== KOW domain-containing protein (PLEOSDRAFT_1016358), Pleurotus ostreatus ==

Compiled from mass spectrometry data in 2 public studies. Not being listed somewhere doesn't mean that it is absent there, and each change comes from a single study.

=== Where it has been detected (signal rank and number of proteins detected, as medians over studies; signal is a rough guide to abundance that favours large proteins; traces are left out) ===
- cultured cells | rank 36 of 3500 (2 studies, 28 to 44)

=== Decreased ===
- xylose only vs glucose only as carbon source — Pleurotus ostreatus mycelium grown in submerged culture — 1.9× (n=2)
- 70% glucose/30% xylose vs glucose only as carbon source — Pleurotus ostreatus mycelium grown in submerged culture — 1.5× (n=2)
- 30% glucose/70% xylose vs glucose only as carbon source — Pleurotus ostreatus mycelium grown in submerged culture — 2× (n=2)